**Proteins near TurboID-tagged STAT2 after 2 h of IFN-α2 in human MRC-5/hTERT lung fibroblasts**

STAT2 partners with STAT1 and IRF9 to form ISGF3, the complex that drives interferon-stimulated gene expression after type I interferon signalling. Serum-starved, hTERT-immortalized human lung fibroblasts expressing STAT2 fused to the TurboID biotin ligase were treated with IFN-α2 for 120 min and pulsed with biotin for the last 15 min. Captured biotinylated proteins were compared with a TurboID-GFP control under the same treatment.

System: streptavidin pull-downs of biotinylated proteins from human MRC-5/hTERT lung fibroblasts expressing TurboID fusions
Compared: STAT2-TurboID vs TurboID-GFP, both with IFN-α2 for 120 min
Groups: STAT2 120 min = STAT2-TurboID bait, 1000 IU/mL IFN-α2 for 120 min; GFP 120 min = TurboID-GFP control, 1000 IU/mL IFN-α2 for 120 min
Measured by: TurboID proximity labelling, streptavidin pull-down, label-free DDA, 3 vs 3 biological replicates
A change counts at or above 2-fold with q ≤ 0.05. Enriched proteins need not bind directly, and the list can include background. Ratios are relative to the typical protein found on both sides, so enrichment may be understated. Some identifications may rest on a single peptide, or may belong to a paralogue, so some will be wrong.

Of 1616 proteins tested, 15 were enriched.

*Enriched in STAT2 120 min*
symbol,protein_name,fold
STAT2,Signal transducer and activator of transcription 2,200-fold
STAT1,Signal transducer and activator of transcription 1-alpha/beta,22-fold
TXNL1,Thioredoxin-like protein 1,17-fold
APC,Adenomatous polyposis coli protein,11-fold
KLC1,Kinesin light chain 1,5.9-fold
RPL30,Large ribosomal subunit protein eL30,4.6-fold
EIF2AK2,"Interferon-induced, double-stranded RNA-activated protein kinase",4.3-fold
MADD,MAP kinase-activating death domain protein,3.7-fold
CAND1,Cullin-associated NEDD8-dissociated protein 1,3.4-fold
USP9X,Ubiquitin carboxyl-terminal hydrolase 9X,3.3-fold
KIF5B,Kinesin-1 heavy chain,3.1-fold
TACC1,Transforming acidic coiled-coil-containing protein 1,2.9-fold
RPL21,Large ribosomal subunit protein eL21,2.3-fold
RPL8,Large ribosomal subunit protein uL2,2.2-fold
SLAIN2,SLAIN motif-containing protein 2,2.1-fold

STAT1 is enriched with the STAT2 bait. Both subunits of the kinesin-1 motor, KLC1 and KIF5B, appear together with the interferon-induced kinase EIF2AK2 (PKR) and the deubiquitinase USP9X.